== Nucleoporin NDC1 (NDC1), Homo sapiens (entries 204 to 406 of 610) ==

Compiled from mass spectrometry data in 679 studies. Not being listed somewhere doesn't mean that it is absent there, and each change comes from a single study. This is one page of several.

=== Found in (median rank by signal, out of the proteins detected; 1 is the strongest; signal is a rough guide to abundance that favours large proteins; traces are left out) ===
• Calu-3 cells; rank 3300 of 7400 (2 studies, 3100 to 3600)
• VL-17A cells; rank 3000 of 6100 (1 study)
• MNT-1 cells; rank 2900 of 5800 (2 studies, 2400 to 3500)
• HBEC3-KT cells; rank 2600 of 4600 (1 study)
• T-ALL cells; rank 3300 of 7500 (1 study)
• HUVEC; rank 3600 of 8500 (3 studies, 3500 to 4000)
• THP-1 macrophages; rank 2900 of 5500 (3 studies, 2300 to 3400)
• stem cell-derived cerebral organoids; rank 2900 of 5600 (1 study)
• KURAMOCHI cells; rank 2800 of 5100 (1 study)
• ARPE-19 cells; rank 3600 of 8300 (1 study)
• NCI-H292 cells; rank 3000 of 6000 (1 study)
• peripheral blood leukemia cells; rank 2900 of 5600 (3 studies, 2500 to 3700)
• OCI-Ly1 cells; rank 3500 of 7900 (1 study)
• LP-1 cells; rank 3600 of 8100 (1 study)
• iPSC-derived cardiomyocyte differentiation culture; rank 2600 of 4400 (1 study)
• 22Rv1 cells; rank 2900 of 5600 (6 studies, 1700 to 3900)
• HK-2 cells; rank 2700 of 4600 (2 studies, 2600 to 2800)
• A1847 cells; rank 2600 of 4400 (1 study)
• KM12C cells; rank 3300 of 6800 (1 study)
• SK-MEL-2 cells; rank 3200 of 6600 (1 study)
• SNU-387 cells; rank 3200 of 6300 (2 studies, 2600 to 3700)
• ME-1 cells; rank 3000 of 5800 (1 study)
• U-87 MG cells; rank 3500 of 7900 (2 studies, 3100 to 4000)
• MD55A3 cells; rank 3500 of 7700 (1 study)
• glioma stem cells; rank 3700 of 8500 (2 studies, 3400 to 3900)
• ML-2 cells; rank 3000 of 5800 (1 study)
• K029A cells; rank 3200 of 6600 (1 study)
• hTERT RPE-1 cells; rank 3500 of 7800 (2 studies, 2600 to 4500)
• AGS cells; rank 3200 of 6500 (2 studies, 2200 to 4300)
• A375 cells; rank 3100 of 6000 (11 studies, middle half 2300 to 3900)
• CuFi-5 cells; rank 2400 of 3700 (1 study)
• SW620 cells; rank 3300 of 6700 (4 studies, 1300 to 4300)
• cancer cell lines; rank 3400 of 6900 (2 studies, 2000 to 4700)
• Kasumi-1 cells; rank 3100 of 5900 (1 study)
• soleus muscle; rank 3100 of 5800 (1 study)
• neural progenitor cells; rank 3500 of 7300 (3 studies, 2800 to 4900)
• T47D cells; rank 3100 of 5900 (3 studies, 1000 to 3600)
• U251 cells; rank 3300 of 6600 (2 studies, 3100 to 3500)
• U937 cells; rank 3200 of 6100 (4 studies, 2400 to 3600)
• H460 cells; rank 3300 of 6500 (1 study)
• IMR-90 cells; rank 3500 of 7500 (1 study)
• RS4;11 cells; rank 3100 of 5800 (1 study)
• brain endothelial cells; rank 3800 of 8500 (1 study)
• H4 cells; rank 2900 of 5100 (1 study)
• osteoblasts; rank 3400 of 7100 (1 study)
• Ishikawa cells; rank 3400 of 6800 (1 study)
• PNT1A cells; rank 3000 of 5300 (1 study)
• HEL92.1.7 cells; rank 3100 of 5800 (1 study)
• MUTZ-3 cells; rank 2700 of 4200 (1 study)
• A549 cells (Homo sapiens with Human adenovirus C serotype 5); rank 3100 of 5600 (1 study)
• iPSC-derived astrocytes (Homo sapiens with JC polyomavirus); rank 3600 of 7600 (1 study)
• brain organoids (Homo sapiens with Oropouche virus); rank 3000 of 5200 (1 study)
• KM12 cells; rank 3100 of 5500 (2 studies, 2500 to 3600)
• LS1034 cells; rank 3700 of 7900 (1 study)
• SKM-1 cells; rank 3200 of 6000 (1 study)
• MCF-7 cells; rank 3500 of 7200 (13 studies, middle half 3100 to 4200)
• NCI-H660 cells; rank 4100 of 9500 (1 study)
• MEG-01 cells; rank 3600 of 7300 (2 studies, 3300 to 3900)
• left atrium; rank 3100 of 5300 (1 study)
• SUM159PT cells; rank 3300 of 6000 (4 studies, 1300 to 3800)
• prostate cancer organoids; rank 3600 of 7100 (1 study)
• iPSC-derived neurons; rank 3700 of 7500 (4 studies, 2000 to 5400)
• dermal microvascular endothelial cells; rank 3500 of 6700 (2 studies, 3100 to 3800)
• LUHMES cells; rank 2900 of 4700 (2 studies, 2200 to 3600)
• BT-549 cells; rank 3600 of 7200 (2 studies, 3200 to 4000)
• KG-1 cells; rank 3300 of 6000 (1 study)
• patient-derived glioblastoma cells; rank 2700 of 4100 (1 study)
• ChiPS4 cells; rank 2700 of 3900 (1 study)
• SET-2 cells; rank 3300 of 5900 (1 study)
• SCC13 cells; rank 2800 of 4400 (1 study)
• HLE-B3 cells; rank 2900 of 4600 (1 study)
• fibroblasts (Homo sapiens with human cytomegalovirus); rank 3500 of 6600 (1 study)
• aortic endothelial cells; rank 4000 of 8600 (1 study)
• AC16 cells (Homo sapiens with Severe acute respiratory syndrome coronavirus 2); rank 2900 of 4400 (1 study)
• liver sinusoidal endothelial cells; rank 3600 of 6800 (1 study)
• NCI-H2030 cells; rank 3300 of 5600 (2 studies, 2800 to 3800)
• DU145 cells; rank 3400 of 6200 (2 studies, 3300 to 3600)
• blastocyst; rank 3300 of 5800 (1 study)
• liver; rank 3500 of 6300 (2 studies, 2900 to 4100)
• A549-ACE2 cells (Homo sapiens with Severe acute respiratory syndrome coronavirus 2); rank 3300 of 5700 (2 studies, 3000 to 3600)
• AML blasts; rank 3300 of 5800 (2 studies, 3200 to 3400)
• kidney endothelial cells; rank 4000 of 8500 (1 study)
• VCaP cells; rank 3500 of 6300 (2 studies, 3400 to 3600)
• tumor pericytes; rank 3300 of 5600 (1 study)
• mesenchymal stem cells; rank 3700 of 7200 (2 studies, 2900 to 4600)
• T2 cells; rank 3000 of 4700 (1 study)
• colorectal cancer organoids; rank 3500 of 6400 (1 study)
• enteroids; rank 3500 of 6300 (1 study)
• MCF7 and T47D cells; rank 3800 of 7400 (1 study)
• SK-OV-3 cells; rank 2900 of 4400 (2 studies, 2600 to 3300)
• SW1990 cells; rank 3700 of 7000 (1 study)
• H441 cells; rank 3800 of 7600 (3 studies, 2000 to 4100)
• OPM-2 cells; rank 4000 of 8100 (1 study)
• pancreatic stellate cells; rank 2900 of 4200 (1 study)
• OCI-AML2 cells; rank 3400 of 6100 (1 study)
• luminal progenitor cells; rank 3400 of 5800 (1 study)
• NB4 cells; rank 3400 of 6000 (1 study)
• HFFF2 cells; rank 3600 of 6700 (1 study)
• nasal epithelium ALI culture (Homo sapiens with Severe acute respiratory syndrome coronavirus 2); rank 2900 of 4300 (1 study)
• OCI-AML5 cells; rank 3400 of 5900 (1 study)
• cancer-associated fibroblasts; rank 3600 of 6700 (2 studies, 2800 to 4500)
• pericytes; rank 3600 of 6500 (1 study)
• breast tumor; rank 3100 of 4900 (3 studies, 2900 to 4200)
• astrocytes; rank 3300 of 5600 (1 study)
• SEM cells; rank 4000 of 8100 (1 study)
• PANC-1 cells; rank 3800 of 7200 (4 studies, 2800 to 3800)
• RPE-1 cells; rank 3000 of 4600 (1 study)
• bile duct; rank 3000 of 4600 (1 study)
• SD-1 cells; rank 3400 of 5700 (1 study)
• CD34+ hematopoietic stem/progenitor cells; rank 3800 of 7000 (1 study)
• nasal epithelium ALI culture; rank 3000 of 4300 (1 study)
• monocyte-derived macrophages; rank 3600 of 6300 (2 studies, 3500 to 3600)
• medulloblastoma tumor; rank 4100 of 8300 (1 study)
• HFF-1 cells; rank 3800 of 7200 (2 studies, 3600 to 4100)
• HEK293A cells; rank 3000 of 4400 (1 study)
• lentoid bodies; rank 4200 of 8700 (1 study)
• HepAD38 cells; rank 3000 of 4400 (1 study)
• ovarian tumor; rank 3900 of 7300 (3 studies, 3500 to 4400)
• EOL-1 cells; rank 3500 of 5900 (1 study)
• RKO cells; rank 3700 of 6600 (4 studies, 1800 to 4000)
• MM.1S cells; rank 3400 of 5600 (4 studies, 2500 to 4500)
• U1 cells (Homo sapiens with Human immunodeficiency virus 1); rank 3700 of 6400 (1 study)
• astrocytes (Homo sapiens with Human immunodeficiency virus 1 with Severe acute respiratory syndrome coronavirus 2); rank 3400 of 5600 (1 study)
• Huh7 xenograft tumor (Homo sapiens with Mus musculus); rank 3000 of 4400 (1 study)
• KG-1a cells; rank 3500 of 6000 (1 study)
• WM239A cells; rank 3900 of 7200 (1 study)
• pleura; rank 3400 of 5500 (1 study)
• pericytes (Homo sapiens with Human immunodeficiency virus 1 with Severe acute respiratory syndrome coronavirus 2); rank 3700 of 6500 (1 study)
• KBM-7 cells; rank 4000 of 7500 (1 study)
• fibroblasts (Homo sapiens with Murine respirovirus); rank 4000 of 7300 (1 study)
• tonsil; rank 3300 of 5000 (1 study)
• lung endothelial cells; rank 4300 of 8500 (1 study)
• Ewing sarcoma cells; rank 4000 of 7300 (1 study)
• Mono-Mac-6 cells; rank 3600 of 6000 (1 study)
• SIG-M5 cells; rank 3600 of 5800 (1 study)
• colon organoids; rank 4100 of 7500 (1 study)
• A549-ACE2 cells; rank 3600 of 5700 (3 studies, 3000 to 3800)
• PL-21 cells; rank 3600 of 5700 (1 study)
• LS174T cells; rank 3700 of 6000 (1 study)
• iPSC-derived astrocytes; rank 3900 of 6900 (3 studies, 3500 to 4600)
• cervical squamous cell carcinoma cells; rank 3800 of 6300 (1 study)
• hepatocytes; rank 3400 of 5100 (1 study)
• lung tumor; rank 3900 of 6800 (2 studies, 3700 to 4200)
• lung; rank 4700 of 9800 (2 studies, 3700 to 5700)
• HFF-1 cells (Homo sapiens with Human betaherpesvirus 5); rank 3400 of 5100 (1 study)
• OCI-AML3 cells; rank 3400 of 5200 (2 studies, 3000 to 3900)
• fibroblasts; rank 4100 of 7300 (3 studies, 2600 to 4400)
• mesangial cells; rank 4000 of 6800 (1 study)
• GSC456 glioblastoma stem cells; rank 4000 of 7000 (1 study)
• astrocytes (Homo sapiens with Severe acute respiratory syndrome coronavirus 2); rank 3600 of 5600 (1 study)
• pericytes (Homo sapiens with Severe acute respiratory syndrome coronavirus 2); rank 3900 of 6500 (1 study)
• blood outgrowth endothelial cells; rank 4400 of 8300 (1 study)
• MM6 cells; rank 3700 of 5900 (1 study)
• iPSC-derived macrophages; rank 4600 of 9100 (1 study)
• 1BR3-hTERT cells; rank 4200 of 7400 (1 study)
• Flp-In 293 cells; rank 4300 of 7700 (1 study)
• DKFZ-BT66 cells; rank 3700 of 5700 (1 study)
• liver endothelial cells; rank 4500 of 8400 (1 study)
• HEL cells; rank 3600 of 5500 (1 study)
• medulloblastoma; rank 4300 of 7700 (2 studies, 4100 to 4500)
• LM2 cells; rank 4200 of 7400 (1 study)
• embryoid bodies; rank 4200 of 7200 (1 study)
• BJ-5ta cells; rank 4000 of 6400 (1 study)
• A549-hACE2 cells (Homo sapiens with Severe acute respiratory syndrome coronavirus 2); rank 4100 of 6700 (1 study)
• RCC4 cells; rank 3900 of 6300 (1 study)
• A549-hACE2 cells; rank 4100 of 6700 (1 study)
• low-grade serous ovarian carcinoma cell lines; rank 3700 of 5500 (1 study)
• endothelial colony forming cells; rank 4500 of 8300 (1 study)
• OECM-1 cells; rank 4100 of 6700 (1 study)
• cholangiocytes; rank 4300 of 7500 (1 study)
• iPSC-derived midbrain progenitor cells; rank 4100 of 6700 (1 study)
• double-positive cells; rank 3800 of 5800 (1 study)
• neurons; rank 3800 of 5800 (1 study)
• mobilized peripheral blood CD34+ cells; rank 4600 of 8300 (1 study)
• urothelial cells; rank 4400 of 7500 (1 study)
• cardiac endothelial cells; rank 4600 of 8400 (1 study)
• fibroblasts (Homo sapiens with Human betaherpesvirus 5); rank 4200 of 6900 (1 study)
• leukemic stem/progenitor cells; rank 4500 of 7800 (1 study)
• iPSC-derived endothelial cells; rank 4200 of 6700 (1 study)
• A-498 cells; rank 4400 of 7400 (1 study)
• urothelial cells (Homo sapiens with BK polyomavirus); rank 4400 of 7500 (1 study)
• iPSC-derived retinal pigment epithelium; rank 4500 of 7600 (1 study)
• renal proximal tubular epithelial cells (Homo sapiens with BK polyomavirus); rank 4500 of 7500 (1 study)
• liver metastasis; rank 4400 of 7000 (1 study)
• differentiated neural progenitor cells; rank 4000 of 5900 (1 study)
• iPSC-derived dopaminergic neurons; rank 4900 of 8800 (1 study)
• MRC-5 cells (Homo sapiens with Simian adenovirus Y25 with Severe acute respiratory syndrome coronavirus 2); rank 4100 of 5900 (1 study)
• renal proximal tubular epithelial cells; rank 4600 of 7500 (1 study)
• patient-derived tumoroids; rank 4300 of 6600 (1 study)
• OV81.2 cells; rank 4500 of 7200 (1 study)
• H1299 cells; rank 4600 of 7500 (2 studies, 4500 to 4800)
• jejunal enteroids; rank 4400 of 6700 (1 study)
• umbilical vein endothelial cells; rank 4100 of 5900 (2 studies, 3600 to 4600)
• placenta barrier model; rank 4500 of 7000 (1 study)
• skin organoid epidermis; rank 4500 of 7100 (1 study)
• hepatic stellate cells; rank 4300 of 6400 (1 study)
• articular chondrocytes; rank 4600 of 7200 (1 study)
• MelJuSo cells; rank 4500 of 6700 (1 study)
• intestinal organoid monolayers (Homo sapiens with microbial community); rank 4400 of 6300 (1 study)
• colorectal tumor; rank 5000 of 8000 (2 studies, 3700 to 6300)
• iPSC-derived microglia; rank 4600 of 6700 (2 studies, 4500 to 4600)
• kidney tubular epithelial cells; rank 5400 of 9200 (1 study)
• RC-K8 cells; rank 4900 of 7800 (1 study)